== PF3D7_0111500 UMP-CMP kinase, putative in Plasmodium falciparum ==

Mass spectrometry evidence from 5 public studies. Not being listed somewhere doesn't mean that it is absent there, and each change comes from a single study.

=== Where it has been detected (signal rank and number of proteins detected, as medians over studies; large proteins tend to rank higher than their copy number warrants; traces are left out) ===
  stage V gametocytes; no. 230 of 2300 (1 study)
  cultured cells; no. 600 of 3800 (2 studies, 560 to 650)
  asexual blood stage (Plasmodium falciparum with Homo sapiens); no. 980 of 5900 (1 study)
  gametocytes; no. 1300 of 4300 (1 study)
  cultured cells (Plasmodium falciparum with Homo sapiens); no. 1100 of 2500 (1 study)